GLCE (Glucuronic acid epimerase) in Sus scrofa

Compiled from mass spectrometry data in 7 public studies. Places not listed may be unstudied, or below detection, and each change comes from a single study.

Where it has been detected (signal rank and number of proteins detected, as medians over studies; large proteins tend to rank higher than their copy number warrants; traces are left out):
- anterior pituitary cells | rank 1200 of 6400 (1 study)
- distal colon | rank 1800 of 3200 (1 study)
- ileum | rank 2000 of 3300 (1 study)
- duodenum | rank 2100 of 3500 (1 study)
- proximal colon | rank 2100 of 3500 (1 study)
- jejunum | rank 2400 of 3500 (1 study)
- liver | rank 3300 of 5600 (1 study)
- pituitary gland | rank 3600 of 6400 (1 study)
- pancreas | rank 3500 of 6000 (1 study)
- pancreatic ductal organoids | rank 4500 of 8300 (1 study)

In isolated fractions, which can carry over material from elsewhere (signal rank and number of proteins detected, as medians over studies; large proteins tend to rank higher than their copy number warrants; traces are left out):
- gastric parietal cells, stimulation-associated vesicles | rank 700 of 2400 (1 study)